# ssr4 (SWI/SNF and RSC complexes subunit ssr4) in Schizosaccharomyces pombe

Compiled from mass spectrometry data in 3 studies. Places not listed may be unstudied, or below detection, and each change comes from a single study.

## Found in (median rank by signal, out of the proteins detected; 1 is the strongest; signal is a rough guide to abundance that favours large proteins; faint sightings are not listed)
- cultured cells: no. 1800 of 3000 (2 studies, 1600 to 2100)

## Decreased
- fission yeast p41-nmt1:slp1 cells grown in EMM | thiamine (4 h, slp1 repression) vs 0 h | 1.7x (n=4)
- fission yeast p41-nmt1:slp1 cells grown in EMM | thiamine (5 h, slp1 repression) vs 0 h | 1.7x (n=4)
- fission yeast p41-nmt1:slp1 cells grown in EMM | thiamine (6 h, slp1 repression) vs 0 h | 2x (n=4)

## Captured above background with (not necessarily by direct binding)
- anti-GFP pull-downs from fission yeast cells | Hap2-GFP pull-down vs untagged control | quantified only in Hap2-GFP bait (n=3)
- anti-HA pull-downs from fission yeast cells | Ino80-3HA pull-down vs untagged control | quantified only in Ino80-HA bait (n=3)